# Protein composition of small intestinal contents from control male Kunming mice [1-183 of 367]

Small intestinal contents were taken from adult male Kunming mice that were not gavaged. They were controls for mice given β-lactoglobulin or hen lysozyme, native or as amyloid fibrils, to trace digestion of these food proteins in the gut. Luminal material combines digestive secretions with proteins from shed intestinal cells.

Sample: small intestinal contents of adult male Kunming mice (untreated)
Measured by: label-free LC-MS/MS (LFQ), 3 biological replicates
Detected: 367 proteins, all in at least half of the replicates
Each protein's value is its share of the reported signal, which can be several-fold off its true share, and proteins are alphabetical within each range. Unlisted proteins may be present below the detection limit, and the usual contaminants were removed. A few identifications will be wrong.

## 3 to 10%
Actg1/Actb [P63260]; Amy2a5 [P00688]; Gapdh [P16858]; Hba [P01942]; Hbb-b1 [P02088]; Lgals4 [Q8K419].

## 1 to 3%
Alb [P07724]; Calr [P14211]; Dmbt1 [Q60997]; Eef1a1 [P10126]; Eno1 [P17182]; Gpi [P06745]; Gstp1/Gstp2 [P19157]; H4c1 [P62806]; Hspa5 [P20029]; Hspa8 [P63017]; Krt8 [P11679]; Ldha [P06151]; Mdh2 [P08249]; Prdx1 [P35700]; Tkt [P40142].

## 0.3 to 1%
Actn4 [P57780]; Aldh1a1 [P24549]; Anpep [P97449]; Atp5f1a [Q03265]; Atp5f1b [P56480]; Ca3 [P16015]; Canx [P35564]; Cela3b [Q9CQ52].
Ckb [Q04447]; Ckmt1 [P30275]; Cpa1 [Q7TPZ8]; Cyc1 [Q9D0M3]; Eef2 [P58252]; Fabp6 [P51162]; Glud1 [P26443]; Gmds [Q8K0C9].
H2ac12/H2aj/H2ac20/… [Q8CGP6]; H2bu2/Hist1h2bp/H2bc12/… [Q9D2U9]; Hadh [Q61425]; Igha [P01878]; Lap3 [Q9CPY7]; Mdh1 [P14152]; Mif [P34884]; Mtco1 [P00397].
Mtco2 [P00405]; Mttp [O08601]; Mup2 [P11589]; P4hb [P09103]; Pdia3 [P27773]; Pgk1 [P09411]; Pkm [P52480]; Pls1 [Q3V0K9].
Pnlip [Q6P8U6]; Rack1 [P68040]; Rpl36a [P83882]; Rpl4 [Q9D8E6]; Rpl8 [P62918]; Rps2 [P25444]; Rps20 [P60867]; Rps3 [P62908].
Rps6 [P62754]; Rps9 [Q6ZWN5]; Rpsa [P14206]; Smr3a [Q61900]; Tf [Q921I1]; Tpi1 [P17751]; Upp1 [P52624]; Uqcrc1 [Q9CZ13].
Vil1 [Q62468]; Wdr1 [O88342]; Znf652 [Q5DU09].

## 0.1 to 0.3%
Acadl [P51174]; Ace2 [Q8R0I0]; Acsl5 [Q8JZR0]; Actg2/Acta1/Actc1/… [P63268]; Ada [P03958]; Agr2/Agr3 [O88312]; Ahnak [E9Q616]; Ak2 [Q9WTP6]; Aldoa/Aldoc [P05064]; Aldob [Q91Y97]; Anxa2 [P07356]; Arg2 [O08691]; Arsj [Q8BM89]; Atp1a1/Atp1a3/Atp1a2 [Q8VDN2]; Atp1b1 [P14094]; Atp5pb [Q9CQQ7].
B2m [P01887]; Cdc42 [P60766]; Cel [Q64285]; Cela1 [Q91X79]; Ces2c [Q91WG0]; Cndp2 [Q9D1A2]; Cox5a [P12787]; Cox6a1 [P43024]; Cs [Q9CZU6]; Cyb5a [P56395]; Cyb5b [Q9CQX2]; Cyb5r3 [Q9DCN2]; Dbi [P31786]; Dpp4 [P28843]; Fabp2 [P55050]; Flna [Q8BTM8].
Ganab [Q8BHN3]; Gsr [P47791]; Hsp90ab1 [P11499]; Hspa1a/Hspa1b [Q61696]; Krt19 [P19001]; Lgals1 [P16045]; Lgals3 [P16110]; Lman1 [Q9D0F3]; Mep1b [Q61847]; Mgam [B5THE2]; Mlec [Q6ZQI3]; Myh9 [Q8VDD5]; Nme2 [Q01768]; Pdia2 [D3Z6P0]; Pdia6 [Q922R8]; Pepd [Q11136].
Pfn1 [P62962]; Pgam1 [Q9DBJ1]; Plvap [Q91VC4]; Pnp [P23492]; Rbp2 [Q08652]; Rhoa [Q9QUI0]; Rpl10/Rpl10l [Q6ZWV3]; Rpl21 [O09167]; Rpl23 [P62830]; Rpl26 [P61255]; Rpl27 [P61358]; Rpl27a [P14115]; Rpl3 [P27659]; Rpl6 [P47911]; Rplp0 [P14869]; Rps14 [P62264].
Rps15 [P62843]; Rps18 [P62270]; Rps23 [P62267]; Rps24 [P62849]; Rps27l [Q6ZWY3]; Rps3a [P97351]; Rps4x [P62702]; Rps5 [P97461]; Rps7 [P62082]; Sis [F8VQM5]; Slc25a3 [Q8VEM8]; Snd1 [Q78PY7]; Spcs3 [Q6ZWQ7]; Tagln2 [Q9WVA4]; Tpt1 [P63028]; Try4/Try5 [Q9R0T7].
Tuba4a/Tuba1c/Tuba3a/… [P68368]; Uqcrc2 [Q9DB77]; Xpnpep1 [Q6P1B1].

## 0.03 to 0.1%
Acy1 [Q99JW2]; Ahcy [P50247]; Aldh1b1 [Q9CZS1]; Aldh9a1 [Q9JLJ2]; Arpc2 [Q9CVB6]; Chdh [Q8BJ64]; Clca1 [Q9D7Z6]; Crip1 [P63254]; Dnajb11 [Q99KV1].
Epcam [Q99JW5]; Etfbl [A0A0N4SWE9]; Fabp1 [P12710]; Ndufa6 [Q9CQZ5]; Oat [P29758]; Pebp1 [P70296]; Ppib [P24369]; Rnpep [Q8VCT3]; Rpl23a [P62751].
Rpn2 [Q9DBG6]; Rps16 [P14131]; Rps17 [P63276]; Sdha [Q8K2B3]; Set [Q9EQU5]; Slc15a1 [Q9JIP7]; Tmed2 [Q9R0Q3]; Txn [P10639]; Uba1 [Q02053].
Uqcrfs1 [Q9CR68].

Digestive enzymes from the pancreas rank high, including alpha-amylase, pancreatic lipase, carboxypeptidase A1 and the elastase Cela3b. Galectin-4, villin-1 and aminopeptidase N mark shed enterocytes. Hemoglobin and albumin show that some blood is present.